Mus musculus Nudt21 – Cleavage and polyadenylation specificity factor subunit 5 (entries 1 to 191 of 383)

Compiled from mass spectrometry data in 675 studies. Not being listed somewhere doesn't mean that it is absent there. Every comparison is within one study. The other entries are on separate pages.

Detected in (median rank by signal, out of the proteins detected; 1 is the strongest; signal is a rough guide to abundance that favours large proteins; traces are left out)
granulosa cells [rank 170 of 3200 (1 study)]
embryonic cerebral cortex [rank 340 of 6200 (2 studies, 310 to 370)]
CGR8 cells [rank 350 of 6000 (1 study)]
bone marrow inflammatory monocytes [rank 430 of 6700 (1 study)]
cortical cultures (Mus musculus with Human alphaherpesvirus 1) [rank 410 of 4100 (1 study)]
neocortex [rank 460 of 5100 (1 study)]
small cell lung cancer cells [rank 490 of 5700 (1 study)]
lung adenocarcinoma cells [rank 500 of 5500 (1 study)]
cortical cultures [rank 450 of 4200 (1 study)]
pluripotent stem cells [rank 590 of 7000 (1 study)]
activated splenocytes [rank 510 of 5000 (1 study)]
marginal zone B cells [rank 510 of 4900 (1 study)]
splenic marginal zone B cells [rank 510 of 4900 (1 study)]
dentate gyrus granule cell layer [rank 450 of 3700 (1 study)]
rod photoreceptors [rank 240 of 1100 (1 study)]
LM3 cells [rank 580 of 5800 (1 study)]
spermatocytes [rank 650 of 7000 (1 study)]
retinal progenitor cells [rank 540 of 4700 (1 study)]
spleen B cells [rank 620 of 5900 (2 studies, 420 to 820)]
somites [rank 710 of 7500 (1 study)]
anterior presomitic mesoderm [rank 740 of 7500 (1 study)]
cortical projection neurons [rank 330 of 1400 (1 study)]
Neuro-2a cells [rank 640 of 5200 (4 studies, 510 to 1700)]
round spermatids [rank 700 of 6100 (2 studies, 680 to 720)]
bone marrow pro/pre-B cells [rank 580 of 4200 (1 study)]
microglia [rank 700 of 6000 (9 studies, middle half 420 to 1100)]
posterior presomitic mesoderm [rank 800 of 7400 (1 study)]
kidney medullary cells [rank 600 of 4200 (1 study)]
Th2 cells [rank 800 of 7200 (2 studies, 760 to 850)]
mIMCD-3 cells [rank 680 of 5100 (2 studies, 590 to 770)]
CD4+ T cells [rank 750 of 6100 (9 studies, middle half 590 to 1100)]
primary neurons [rank 920 of 9200 (1 study)]
T-cell blasts [rank 620 of 4100 (1 study)]
Th17 cells [rank 660 of 4600 (2 studies, 580 to 740)]
neuroblastoma tumor [rank 890 of 8200 (2 studies, 770 to 1000)]
leukemia stem cells [rank 770 of 6100 (2 studies, 720 to 820)]
cortical GFP-negative cells [rank 620 of 3900 (2 studies, 230 to 1000)]
spinal cord neural stem cells [rank 740 of 5400 (1 study)]
astrocytes [rank 850 of 6800 (2 studies, 820 to 870)]
hematopoietic stem cells [rank 730 of 5100 (2 studies, 580 to 880)]
forepaw [rank 610 of 3500 (1 study)]
pancreatic epithelial cells [rank 760 of 5400 (1 study)]
ovary [rank 900 of 6900 (2 studies, 720 to 1100)]
CD8+ T cells [rank 880 of 6500 (15 studies, middle half 640 to 1200)]
hepatoma cells [rank 1000 of 8600 (1 study)]
C2C12 cells [rank 850 of 6100 (2 studies, 500 to 1200)]
mast cells [rank 910 of 6600 (1 study)]
BMA3.1A7 cells [rank 840 of 5500 (1 study)]
hematopoietic progenitor cells [rank 920 of 6600 (1 study)]
primary myoblasts [rank 810 of 5000 (2 studies, 800 to 820)]
Ba/F3 cells [rank 800 of 4900 (3 studies, 530 to 990)]
mammary tumor cells [rank 600 of 2800 (2 studies, 600 to 610)]
BV-2 cells [rank 900 of 6000 (5 studies, 500 to 1100)]
embryonic stem cells [rank 820 of 4900 (26 studies, middle half 600 to 1000)]
γδT17 cells [rank 920 of 6100 (1 study)]
activated B cells [rank 1000 of 7800 (2 studies, 890 to 1200)]
EpH4 cells [rank 500 of 1800 (1 study)]
T cells [rank 850 of 5100 (4 studies, 600 to 1100)]
J774A.1 cells [rank 920 of 5900 (1 study)]
head [rank 910 of 5800 (1 study)]
splenic CD4+ T cells [rank 500 of 1700 (1 study)]
neural progenitor cells [rank 590 of 2400 (3 studies, 450 to 1000)]
B16-F10 cells [rank 1000 of 7400 (1 study)]
stomach [rank 1100 of 7700 (3 studies, 940 to 2200)]
NSC-34 cells [rank 970 of 6300 (1 study)]
kidney glomerulus [rank 1100 of 8800 (1 study)]
hippocampal CA pyramidal cell layer [rank 740 of 3800 (1 study)]
naive CD4+ T cells [rank 590 of 2300 (2 studies, 570 to 610)]
neural retina [rank 980 of 6200 (2 studies, 700 to 1300)]
spinal cord stem cell cultures [rank 880 of 4900 (1 study)]
blood progenitor cells [rank 1200 of 8300 (1 study)]
C2C12 myotubes [rank 790 of 3800 (3 studies, 720 to 1500)]
pre-B cells [rank 700 of 3000 (2 studies, 500 to 910)]
AML cells [rank 960 of 5600 (1 study)]
inhibitory forebrain neurons [rank 790 of 3800 (1 study)]
cultured microglia [rank 1100 of 7000 (1 study)]
peritoneal macrophages [rank 1100 of 6800 (1 study)]
Pfa1 cells [rank 840 of 4100 (1 study)]
olfactory bulb [rank 790 of 3600 (3 studies, 740 to 1300)]
alveolar macrophages [rank 830 of 4000 (1 study)]
IMG microglial cells [rank 1200 of 7700 (2 studies, 1100 to 1300)]
cytotoxic T cells [rank 1100 of 6600 (5 studies, 970 to 1100)]
back skin [rank 800 of 3600 (1 study)]
cortical neurons [rank 990 of 5500 (7 studies, 630 to 1600)]
RAW264.7 cells (Mus musculus with Streptococcus suis) [rank 720 of 2800 (1 study)]
Hepa 1-6 cells [rank 1100 of 6100 (2 studies, 700 to 1400)]
neural stem cells [rank 820 of 3600 (4 studies, 350 to 920)]
MEF cells [rank 980 of 5100 (1 study)]
embryonic fibroblasts [rank 960 of 4800 (26 studies, middle half 840 to 1100)]
C2C12 myoblasts [rank 570 of 1700 (1 study)]
retina [rank 850 of 3800 (14 studies, middle half 760 to 950)]
fibroblasts [rank 1100 of 6400 (2 studies, 890 to 1300)]
muscle stem cells [rank 1100 of 5900 (2 studies, 680 to 1500)]
spermatogonia [rank 1100 of 5900 (2 studies, 840 to 1300)]
spleen T cells [rank 820 of 3300 (1 study)]
thymus [rank 1300 of 7800 (3 studies, 670 to 1700)]
skin fibroblasts [rank 1100 of 5400 (1 study)]
embryo head [rank 1300 of 7400 (1 study)]
activated T cells [rank 710 of 2300 (1 study)]
CT26 cells [rank 690 of 2100 (1 study)]
dorsal root ganglion macrophages [rank 640 of 1900 (1 study)]
NIH-3T3 cells [rank 1000 of 4600 (8 studies, middle half 760 to 1100)]
cone photoreceptors [rank 510 of 1100 (1 study)]
AML12 cells [rank 970 of 4100 (3 studies, 750 to 1200)]
hippocampal neurons [rank 1300 of 7300 (2 studies, 1000 to 1600)]
Pfa1 embryonic fibroblasts [rank 670 of 1900 (1 study)]
spleen [rank 1200 of 6300 (12 studies, middle half 820 to 1500)]
blood basophils [rank 930 of 3700 (1 study)]
forebrain excitatory neurons [rank 1000 of 4700 (1 study)]
lung tumor [rank 1100 of 5000 (2 studies, 720 to 1500)]
cortical thymic epithelial cells [rank 840 of 2900 (1 study)]
intestinal epithelial cells [rank 1300 of 7300 (1 study)]
preMegE bone marrow progenitors [rank 1000 of 4200 (1 study)]
immortalized bone marrow-derived macrophages [rank 1000 of 4400 (5 studies, 870 to 1300)]
colon (Mus musculus with Citrobacter rodentium) [rank 1100 of 4700 (1 study)]
bEnd.3 cells [rank 1200 of 5300 (2 studies, 1100 to 1300)]
lung neutrophils [rank 1000 of 4000 (2 studies)]
bone marrow monocytes [rank 1000 of 4100 (1 study)]
preCFU-E bone marrow progenitors [rank 1100 of 4400 (1 study)]
induced regulatory T cells [rank 990 of 3800 (1 study)]
MPC3 cells [rank 820 of 2500 (1 study)]
dorsal root ganglion [rank 1400 of 7900 (3 studies, 1000 to 1500)]
alveolar type 2 cells [rank 1000 of 3700 (1 study)]
testis [rank 1200 of 5200 (9 studies, middle half 1100 to 1500)]
pancreatic cancer cells [rank 1400 of 7100 (1 study)]
CLU177 cells [rank 1100 of 4100 (1 study)]
Y1 cells [rank 960 of 3400 (1 study)]
jejunum [rank 1200 of 5400 (3 studies, 1100 to 1800)]
cornea [rank 490 of 880 (1 study)]
blood myeloid cells [rank 1300 of 6000 (1 study)]
immortalized macrophages [rank 990 of 3400 (2 studies, 690 to 1300)]
skin [rank 1300 of 5500 (2 studies, 1000 to 1500)]
cancer-associated fibroblasts [rank 1300 of 5500 (1 study)]
lung fibroblasts [rank 1400 of 7100 (1 study)]
gastruloids [rank 1200 of 5000 (1 study)]
cornea (Mus musculus with Homo sapiens) [rank 500 of 830 (1 study)]
MutuDC cells [rank 1400 of 6400 (1 study)]
tail tendon [rank 840 of 2300 (1 study)]
splenic red pulp macrophages [rank 1400 of 6400 (1 study)]
intestinal organoids [rank 1200 of 4600 (3 studies, 850 to 1600)]
pancreatic islets [rank 1300 of 5700 (6 studies, 760 to 2000)]
iKras PDAC cells [rank 1300 of 5100 (1 study)]
RIL-175 cells [rank 780 of 1900 (1 study)]
Hoxb8 progenitor cells [rank 1200 of 4800 (1 study)]
cochlea [rank 700 of 1500 (1 study)]
Hoxb8-derived macrophages [rank 1300 of 5100 (2 studies, 910 to 1700)]
LLC cells [rank 1400 of 5500 (1 study)]
large intestine [rank 1600 of 7300 (1 study)]
Paneth cells [rank 1300 of 4600 (1 study)]
small intestine [rank 1400 of 6000 (2 studies, 1200 to 1700)]
lymph node fibroblastic reticular cells [rank 990 of 2800 (1 study)]
bone marrow [rank 1300 of 4400 (4 studies, 700 to 1500)]
bone marrow-derived macrophages [rank 1300 of 5100 (11 studies, middle half 1100 to 1500)]
forearm bone [rank 1500 of 6400 (1 study)]
bone marrow neutrophils [rank 1200 of 3700 (4 studies, 490 to 1500)]
lung [rank 1400 of 5800 (17 studies, middle half 1300 to 1800)]
sublingual gland [rank 1200 of 3900 (1 study)]
calvarial osteoblasts [rank 1300 of 4800 (1 study)]
Paneth cells (Mus musculus with Salmonella enterica) [rank 1300 of 4600 (1 study)]
intestine [rank 1500 of 6000 (4 studies, 1100 to 2400)]
RAW264.7 cells [rank 1400 of 5100 (4 studies, 1000 to 1600)]
paw skin [rank 1600 of 6900 (2 studies, 1400 to 1800)]
cerebellum [rank 1300 of 4500 (10 studies, middle half 1100 to 1500)]
pelvis [rank 1600 of 6100 (1 study)]
preosteoclasts [rank 1500 of 5600 (1 study)]
cardiac outflow tract [rank 1600 of 6200 (1 study)]
lens [rank 1100 of 3100 (2 studies, 1000 to 1200)]
calvaria [rank 1400 of 4600 (1 study)]
pancreatic cancer organoids [rank 1500 of 5100 (1 study)]
macrophages [rank 1500 of 5500 (2 studies, 780 to 2300)]
brain endothelial cells [rank 1400 of 4300 (5 studies, 930 to 1500)]
peritoneal exudate cells [rank 1400 of 4700 (1 study)]
lymph node T cells [rank 1700 of 7000 (1 study)]
spinal cord macrophages [rank 1900 of 8400 (1 study)]
peritoneal mast cells [rank 1500 of 4700 (1 study)]
NCU10K cells [rank 1300 of 3600 (1 study)]
glomeruli [rank 2100 of 9700 (1 study)]
distal colon [rank 1700 of 6000 (1 study)]
cortical neurons (Mus musculus with West Nile virus) [rank 1500 of 4800 (1 study)]
MIN6 cells [rank 1600 of 5600 (2 studies, 1300 to 1900)]
prostate [rank 1200 of 3100 (2 studies, 1100 to 1300)]
monocytic MDSCs [rank 940 of 1900 (1 study)]
femur [rank 1300 of 3700 (2 studies, 790 to 1900)]
KPK cells [rank 1300 of 3700 (1 study)]
colon epithelial cells [rank 1500 of 4700 (5 studies, 910 to 5000)]
prefrontal cortex [rank 1600 of 5600 (4 studies, 1400 to 2500)]
pancreas [rank 1900 of 7400 (2 studies)]
B cells [rank 1800 of 6800 (2 studies, 620 to 3000)]
type II pneumocytes [rank 890 of 1600 (1 study)]
proximal colon [rank 1700 of 5900 (1 study)]
diaphragm [rank 1800 of 6100 (1 study)]